## LOC107548102 – Peroxidase in Zea mays

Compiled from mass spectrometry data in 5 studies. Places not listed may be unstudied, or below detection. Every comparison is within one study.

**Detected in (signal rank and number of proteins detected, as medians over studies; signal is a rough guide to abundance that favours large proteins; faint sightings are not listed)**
  root	rank 440 of 1200 (3 studies, 160 to 770)
  root (Zea mays with Herbaspirillum seropedicae)	rank 440 of 1000 (1 study)
  leaf	rank 1000 of 1500 (1 study)

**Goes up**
  roots of greenhouse-grown maize plants inoculated with Andropogon virginicus soil rhizobiota | drought (40% field capacity) vs ambient moisture (80% field capacity), both with autoclaved inoculum | 2.8x (n=3)
  roots of greenhouse-grown maize plants inoculated with Andropogon virginicus soil rhizobiota | live vs autoclaved Andropogon inoculum, both under ambient moisture | 3.4x (n=3)

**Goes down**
  leaves of popcorn maize seedlings of the osmotic-sensitive inbred line 1877-3 | PEG osmotic stress vs control in sensitive line | 1.7x (n=3)
  roots of maize seedlings (var. Dekalb 7815) grown in CaCl2 solution | Herbaspirillum seropedicae HRC54 inoculation vs uninoculated | 4.2x (n=3)